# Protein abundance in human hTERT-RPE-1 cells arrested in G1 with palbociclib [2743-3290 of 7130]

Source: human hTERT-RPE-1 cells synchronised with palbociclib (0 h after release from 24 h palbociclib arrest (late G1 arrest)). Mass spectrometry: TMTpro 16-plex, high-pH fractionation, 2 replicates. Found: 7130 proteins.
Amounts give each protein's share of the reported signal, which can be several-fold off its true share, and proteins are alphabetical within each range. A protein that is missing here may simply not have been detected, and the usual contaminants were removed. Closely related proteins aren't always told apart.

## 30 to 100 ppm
gene	protein id
AARS2	Q5JTZ9
AASDHPPT	Q9NRN7
ABHD10	Q9NUJ1
ABHD12	Q8N2K0
ACBD5	Q5T8D3
ACP2	P11117
ACSS2	Q9NR19
ADAM15	Q13444
ADAM17	P78536
ADO	Q96SZ5
ADPRS	Q9NX46
AKT1	P31749
ALS2	Q96Q42
ANAPC5	Q9UJX4
ANK2	Q01484
ANKRD44	Q8N8A2
ANKRD50	Q9ULJ7
ANKZF1	Q9H8Y5
ANO6	Q4KMQ2
AP2S1	P53680
APAF1	O14727
APBB1IP	Q7Z5R6
APBB2	Q92870
ARHGAP12	Q8IWW6
ARHGAP21	Q5T5U3
ARHGAP5	Q13017
ARHGEF11	O15085
ARHGEF18	Q6ZSZ5
ARL1	P40616
ARL2	P36404
ARMCX1	Q9P291
ARMH3	Q5T2E6
ASAH1	Q13510
ATE1	O95260
ATG16L1	Q676U5
ATG2B	Q96BY7
ATOX1	O00244
ATP5ME	P56385
ATP5MG	O75964
ATP6AP2	O75787
ATP6V1D	Q9Y5K8
ATP6V1G1	O75348
BABAM1	Q9NWV8
BABAM2	Q9NXR7
BAG5	Q9UL15
BAX	Q07812
BCL10	O95999
BCL2L13	Q9BXK5
BCL9L	Q86UU0
BCS1L	Q9Y276
BRD8	Q9H0E9
BUB1B	O60566
BUD31	P41223
C11orf54	Q9H0W9
C11orf68	Q9H3H3
C17orf75	Q9HAS0
C19orf53	Q9UNZ5
C1GALT1	Q9NS00
C1orf198	Q9H425
C2CD5	Q86YS7
C9orf78	Q9NZ63
CALCOCO1	Q9P1Z2
CANT1	Q8WVQ1
CAPN5	O15484
CAPN7	Q9Y6W3
CARD10	Q9BWT7
CARM1	Q86X55
CARS2	Q9HA77
CASK	O14936
CBL	P22681
CCDC12	Q8WUD4
CCDC124	Q96CT7
CCDC25	Q86WR0
CCDC43	Q96MW1
CD2BP2	O95400
CD47	Q08722
CDC123	O75794
CDC23	Q9UJX2
CDC40	O60508
CDK12	Q9NYV4
CDK6	Q00534
CDK7	P50613
CDKAL1	Q5VV42
CEMIP2	Q9UHN6
CEP170B	Q9Y4F5
CEP43	O95684
CHD1	O14646
CHD3	Q12873
CHMP1A	Q9HD42
CHMP2B	Q9UQN3
CHMP5	Q9NZZ3
CHTOP	Q9Y3Y2
CIAO1	O76071
CLPP	Q16740
CLTA	P09496
CLTB	P09497
CNOT2	Q9NZN8
CNPY3	Q9BT09
COG8	Q96MW5
COMMD5	Q9GZQ3
COMMD8	Q9NX08
COMMD9	Q9P000
COPS7A	Q9UBW8
COPS7B	Q9H9Q2
COX6B1	P14854
CPNE2	Q96FN4
CPNE7	Q9UBL6
CPSF3	Q9UKF6
CSTB	P04080
CSTF1	Q05048
CWC22	Q9HCG8
DAGLB	Q8NCG7
DAPK3	O43293
DARS2	Q6PI48
DCAF8	Q5TAQ9
DCTD	P32321
DCTN3	O75935
DCXR	Q7Z4W1
DDRGK1	Q96HY6
DDX31	Q9H8H2
DDX41	Q9UJV9
DDX56	Q9NY93
DHFR	P00374
DIP2A	Q14689
DNAJB4	Q9UDY4
DNAJB6	O75190
DNAJC5	Q9H3Z4
DOCK9	Q9BZ29
DOHH	Q9BU89
DOK1	Q99704
DPF2	Q92785
DUSP12	Q9UNI6
DUSP3	P51452
EARS2	Q5JPH6
EEF1E1	O43324
EEF2K	O00418
EFR3A	Q14156
EGLN1	Q9GZT9
EHBP1	Q8NDI1
EHMT1	Q9H9B1
EIF2B2	P49770
EIF2B5	Q13144
EIF4ENIF1	Q9NRA8
ELOC	Q15369
ELP2	Q6IA86
EMC7	Q9NPA0
ENOPH1	Q9UHY7
ENY2	Q9NPA8
EP400	Q96L91
EPM2AIP1	Q7L775
EPN1	Q9Y6I3
ERCC3	P19447
ERLEC1	Q96DZ1
ETHE1	O95571
EXOG	Q9Y2C4
EXOSC6	Q5RKV6
EXT2	Q93063
FADS2	O95864
FAM107B	Q9H098
FAM177A1	Q8N128
FAM98B	Q52LJ0
FANCI	Q9NVI1
FARP1	Q9Y4F1
FAS	P25445
FBXL18	Q96ME1
FKBP11	Q9NYL4
FKBP7	Q9Y680
FKBP8	Q14318
FLAD1	Q8NFF5
FMR1	Q06787
FOXK1	P85037
FRMD4A	Q9P2Q2
GABPA	Q06546
GALK1	P51570
GAR1	Q9NY12
GCDH	Q92947
GFPT2	O94808
GGCX	P38435
GGH	Q92820
GLB1	P16278
GLT8D1	Q68CQ7
GMPPB	Q9Y5P6
GMPR2	Q9P2T1
GNB1	P62873
GNB2	P62879
GNG12	Q9UBI6
GNL3L	Q9NVN8
GOLPH3	Q9H4A6
GOSR1	O95249
GPATCH4	Q5T3I0
GPX1	P07203
GRN	P28799
GSDMD	P57764
GSTM2	P28161
GTF2B	Q00403
GTF2E2	P29084
GTF2H4	Q92759
GTF3C4	Q9UKN8
GTPBP1	O00178
H2AC21	Q8IUE6
HABP4	Q5JVS0
HAUS6	Q7Z4H7
HCCS	P53701
HELLS	Q9NRZ9
HERC1	Q15751
HEXA	P06865
HIP1R	O75146
HMMR	O75330
HPS6	Q86YV9
HSD17B11	Q8NBQ5
HSPA2	P54652
IDH3G	P51553
IFT27	Q9BW83
IFT74	Q96LB3
IMPA1	P29218
INPP4B	O15327
INPP5F	Q9Y2H2
INTS5	Q6P9B9
IRF2BPL	Q9H1B7
JPT1	Q9UK76
KATNAL1	Q9BW62
KATNB1	Q9BVA0
KDELR1	P24390
KIF14	Q15058
KIF20B	Q96Q89
KIF23	Q02241
KIF2C	Q99661
KIF3A	Q9Y496
KMT2A	Q03164
KRI1	Q8N9T8
LACTB2	Q53H82
LAMP1	P11279
LAMTOR5	O43504
LANCL2	Q9NS86
LIG4	P49917
LMF2	Q9BU23
LNPK	Q9C0E8
LOXL2	Q9Y4K0
LPXN	O60711
LRCH3	Q96II8
LRWD1	Q9UFC0
LSM14A	Q8ND56
LSM2	Q9Y333
LTV1	Q96GA3
LUC7L	Q9NQ29
MAB21L1	Q13394
MALT1	Q9UDY8
MAP3K4	Q9Y6R4
MAP4K4	O95819
MAPKAPK2	P49137
MAPKAPK3	Q16644
MAPRE2	Q15555
MARK2	Q7KZI7
MARK3	P27448
MBD1	Q9UIS9
MCFD2	Q8NI22
MCU	Q8NE86
ME3	Q16798
MED1	Q15648
MED14	O60244
MED23	Q9ULK4
METTL13	Q8N6R0
MFAP1	P55081
MFN1	Q8IWA4
MIB1	Q86YT6
MIEN1	Q9BRT3
MIOS	Q9NXC5
MLH1	P40692
MLPH	Q9BV36
MMAB	Q96EY8
MOB4	Q9Y3A3
MPG	P29372
MPHOSPH8	Q99549
MRI1	Q9BV20
MRPL13	Q9BYD1
MRPL45	Q9BRJ2
MRPL47	Q9HD33
MRPL49	Q13405
MRPL50	Q8N5N7
MRPS15	P82914
MSI2	Q96DH6
MT-CO2	P00403
MTCH1	Q9NZJ7
MTCL2	O94964
MTMR1	Q13613
MTRR	Q9UBK8
MVK	Q03426
NAA16	Q6N069
NAGLU	P54802
NAV3	Q8IVL0
NCAPD3	P42695
NCK1	P16333
NCOA5	Q9HCD5
NCOR1	O75376
NCS1	P62166
NDE1	Q9NXR1
NDUFA4	O00483
NDUFAB1	O14561
NDUFAF1	Q9Y375
NDUFB10	O96000
NEK1	Q96PY6
NELFA	Q9H3P2
NELFB	Q8WX92
NENF	Q9UMX5
NFS1	Q9Y697
NHSL3	Q9P206
NID2	Q14112
NIF3L1	Q9GZT8
NIPSNAP2	O75323
NIPSNAP3A	Q9UFN0
NKTR	P30414
NMI	Q13287
NOP16	Q9Y3C1
NOP9	Q86U38
NOSIP	Q9Y314
NSD2	O96028
NSD3	Q9BZ95
NT5DC2	Q9H857
NTPCR	Q9BSD7
NUBP2	Q9Y5Y2
NUDT2	P50583
NUDT9	Q9BW91
P3H4	Q92791
PAAT	Q9H8K7
PACSIN3	Q9UKS6
PBXIP1	Q96AQ6
PCYT1A	P49585
PCYT2	Q99447
PDGFRB	P09619
PDP1	Q9P0J1
PEAK1	Q9H792
PGAM5	Q96HS1
PGRMC1	O00264
PHAX	Q9H814
PHF5A	Q7RTV0
PI4KB	Q9UBF8
PIGS	Q96S52
PITHD1	Q9GZP4
PKD2	Q13563
PLEKHM2	Q8IWE5
PLPBP	O94903
PLPP3	O14495
PLXNA2	O75051
PMS1	P54277
POLDIP2	Q9Y2S7
POLR1C	O15160
POLR1G	O15446
PON2	Q15165
PPIL2	Q13356
PPM1A	P35813
PPP1R8	Q12972
PPP2R1B	P30154
PPP2R3A	Q06190
PPP2R5E	Q16537
PPP4R2	Q9NY27
PPP6R2	O75170
PPT1	P50897
PREB	Q9HCU5
PRKCD	Q05655
PRKD2	Q9BZL6
PRKRA	O75569
PRPF38B	Q5VTL8
PRPS2	P11908
PRPSAP2	O60256
PSMD10	O75832
PSMF1	Q92530
PSMG1	O95456
PTCD1	O75127
PTPN2	P17706
PTPN9	P43378
PUS1	Q9Y606
PYCR2	Q96C36
RAB12	Q6IQ22
RABL6	Q3YEC7
RAPGEF6	Q8TEU7
RB1CC1	Q8TDY2
RBBP5	Q15291
RBM15B	Q8NDT2
RBM27	Q9P2N5
RBMS2	Q15434
RCOR1	Q9UKL0
REEP3	Q6NUK4
RFC3	P40938
RINT1	Q6NUQ1
RIPK2	O43353
RNASEH2A	O75792
RNASEH2B	Q5TBB1
RNF14	Q9UBS8
RNF25	Q96BH1
RNGTT	O60942
RPP30	P78346
RPRD1A	Q96P16
RPS28	P62857
RPTOR	Q8N122
RRM2	P31350
RRP15	Q9Y3B9
RRP8	O43159
RTCA	O00442
SAMD9	Q5K651
SAR1B	Q9Y6B6
SCAMP1	O15126
SDC1	P18827
SDCBP	O00560
SEC11A	P67812
SEC61B	P60468
SEL1L	Q9UBV2
SEPTIN8	Q92599
SERPINB1	P30740
SETX	Q7Z333
SF3A2	Q15428
SF3B5	Q9BWJ5
SFRP1	Q8N474
SGTA	O43765
SH3RF1	Q7Z6J0
SIRPA	P78324
SLAIN2	Q9P270
SLC25A10	Q9UBX3
SLC25A22	Q9H936
SLC27A1	Q6PCB7
SLC35B2	Q8TB61
SLC38A2	Q96QD8
SLC39A10	Q9ULF5
SLC39A14	Q15043
SMAD4	Q13485
SMAP1	Q8IYB5
SMARCB1	Q12824
SMARCD1	Q96GM5
SMARCE1	Q969G3
SMG8	Q8ND04
SMIM12	Q96EX1
SMN1	Q16637
SMURF2	Q9HAU4
SNRNP40	Q96DI7
SNRPA	P09012
SNRPB	P14678
SNRPG	P62308
SNTB1	Q13884
SNX12	Q9UMY4
SNX29	Q8TEQ0
SNX4	O95219
SORBS2	O94875
SPAG1	Q07617
SPAG7	O75391
SPCS3	P61009
SPG21	Q9NZD8
SREK1	Q8WXA9
ST13	P50502
STAG1	Q8WVM7
STAG2	Q8N3U4
STAMBP	O95630
STING1	Q86WV6
STK11IP	Q8N1F8
STK26	Q9P289
STK3	Q13188
STK33	Q9BYT3
STK38	Q15208
STRN	O43815
STX4	Q12846
SUMF2	Q8NBJ7
SURF4	O15260
SURF6	O75683
SYNJ2BP	P57105
SYNPO	Q8N3V7
SYT1	P21579
SZRD1	Q7Z422
TAB1	Q15750
TACC2	O95359
TANGO6	Q9C0B7
TBCB	Q99426
TBCC	Q15814
TBK1	Q9UHD2
TCP11L1	Q9NUJ3
TEP1	Q99973
THYN1	Q9P016
TIMM13	Q9Y5L4
TMA16	Q96EY4
TMED2	Q15363
TMED5	Q9Y3A6
TMEM30A	Q9NV96
TMEM33	P57088
TMEM87A	Q8NBN3
TMX2	Q9Y320
TNPO2	O14787
TNRC6B	Q9UPQ9
TOLLIP	Q9H0E2
TOM1	O60784
TOM1L2	Q6ZVM7
TOMM22	Q9NS69
TOMM5	Q8N4H5
TOR1A	O14656
TOX4	O94842
TP53BP2	Q13625
TPX2	Q9ULW0
TRAF2	Q12933
TRAM1	Q15629
TRAPPC12	Q8WVT3
TRIM16	O95361
TRIM33	Q9UPN9
TRIM56	Q9BRZ2
TRMT1L	Q7Z2T5
TTC39C	Q8N584
TUBA1A	Q71U36
TUBB4B	P68371
UBA5	Q9GZZ9
UBAP1	Q9NZ09
UBE2H	P62256
UBE2V1	Q13404
UBFD1	O14562
UBQLN2	Q9UHD9
UBR7	Q8N806
UBXN1	Q04323
UFC1	Q9Y3C8
UPF3B	Q9BZI7
UQCC2	Q9BRT2
URGCP	Q8TCY9
USP11	P51784
USP19	O94966
USP48	Q86UV5
UTP11	Q9Y3A2
UTP18	Q9Y5J1
VAMP7	P51809
VAV2	P52735
VEZT	Q9HBM0
VIPAS39	Q9H9C1
VPS11	Q9H270
VPS25	Q9BRG1
VPS28	Q9UK41
VPS37B	Q9H9H4
VPS41	P49754
VPS51	Q9UID3
VTA1	Q9NP79
WDR46	O15213
WDR5	P61964
WDR74	Q6RFH5
WWC2	Q6AWC2
XPC	Q01831
XRCC1	P18887
YES1	P07947
YJU2	Q9BW85
ZFC3H1	O60293
ZFP36L1	Q07352
ZFPL1	O95159
ZMYM4	Q5VZL5
ZNF281	Q9Y2X9
ZNF598	Q86UK7
ZPR1	O75312
ZSWIM8	A7E2V4
ZWILCH	Q9H900